Triticum aestivum LOC123080264, RRM domain-containing protein [A0A3B6H402]

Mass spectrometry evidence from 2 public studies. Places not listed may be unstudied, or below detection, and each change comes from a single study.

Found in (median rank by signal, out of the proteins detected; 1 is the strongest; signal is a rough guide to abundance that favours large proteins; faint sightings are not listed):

* root	no. 2100 of 6100 (1 study)
* leaf	no. 2600 of 4100 (1 study)

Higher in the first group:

* leaves of hydroponically grown wheat seedlings (cultivar Leningradskaya 6); drought (20% PEG-6000, 8 days) vs control: 1.4× (n=3)